PE P-16:0_22:1

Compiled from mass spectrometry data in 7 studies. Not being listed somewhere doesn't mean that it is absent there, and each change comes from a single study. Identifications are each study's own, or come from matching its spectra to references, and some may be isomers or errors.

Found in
- right ventricle (Ovis aries)  2 studies
- HEK293 cells (Homo sapiens)  1 study
- dedifferentiated liposarcoma cells (Homo sapiens)  1 study
- MCF-7 cells (Homo sapiens)  1 study
- A549 cells (Homo sapiens)  1 study
- C2C12 cells (Mus musculus)  1 study
- bone marrow-derived macrophages (Mus musculus)  1 study

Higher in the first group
- bone marrow-derived macrophages from male C57BL/6J mice | TLR2 ligand (48 h) vs untreated | 1.6-fold (n=4)
- bone marrow-derived macrophages from male C57BL/6J mice | TLR7 ligand (48 h) vs untreated | 1.7-fold (n=4)
- bone marrow-derived macrophages from male C57BL/6J mice | TLR9 ligand (48 h) vs untreated | 2-fold (n=4)
- bone marrow-derived macrophages differentiated in culture from C57BL/6J mice | TLR2 ligand (48 h) vs untreated | 1.8-fold (n=4)
- bone marrow-derived macrophages differentiated in culture from C57BL/6J mice | TLR7 ligand (48 h) vs untreated | 1.8-fold (n=4)
- bone marrow-derived macrophages differentiated in culture from C57BL/6J mice | TLR9 ligand (48 h) vs untreated | 1.7-fold (n=4)

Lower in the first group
- bone marrow-derived macrophages from male C57BL/6J mice | acetylated LDL preload vs untreated | 2.3-fold (n=4)
- bone marrow-derived macrophages differentiated in culture from C57BL/6J mice | TLR3 ligand (48 h) vs untreated | 1.6-fold (n=4)
- bone marrow-derived macrophages from C57BL/6J mice, IFNAR knockout | TLR4 ligand plus interferon-gamma vs untreated, in IFNAR knockout cells | 1.8-fold (n=4)